Oryza sativa OSJNBb0085F13.15 protein (Os04g0107700)

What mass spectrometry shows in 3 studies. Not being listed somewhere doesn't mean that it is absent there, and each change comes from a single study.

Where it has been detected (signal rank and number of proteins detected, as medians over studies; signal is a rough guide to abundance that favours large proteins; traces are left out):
  leaf — rank 2800 of 7700 (2 studies, 1900 to 3700)
  shoot (Oryza sativa with Rhizoctonia solani) — rank 2200 of 4300 (1 study)
  shoot — rank 2300 of 4300 (1 study)